Title: LOC_Os03g24380 Glutathione peroxidase, Oryza sativa

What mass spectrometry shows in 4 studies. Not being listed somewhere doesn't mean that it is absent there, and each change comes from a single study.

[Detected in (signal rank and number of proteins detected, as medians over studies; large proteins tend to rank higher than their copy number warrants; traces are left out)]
- leaf | #720 of 4500 (2 studies, 720 to 730)
- leaf (Oryza sativa with Magnaporthe oryzae) | #570 of 2300 (1 study)
- shoot (Oryza sativa with Rhizoctonia solani) | #1400 of 4300 (1 study)
- shoot | #1400 of 4300 (1 study)
- seedling | #1700 of 4200 (1 study)

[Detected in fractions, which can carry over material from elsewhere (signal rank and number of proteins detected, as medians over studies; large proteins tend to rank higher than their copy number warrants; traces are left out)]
- shoot, extracellular vesicles | #300 of 3900 (1 study)
- shoot, extracellular vesicles (Oryza sativa with Rhizoctonia solani) | #280 of 3300 (1 study)

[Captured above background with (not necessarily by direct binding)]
- pull-down from GPX1-overexpressing line vs wild type [pull-downs from native extracts of 2-week-old rice seedlings]: 3.5x (n=3)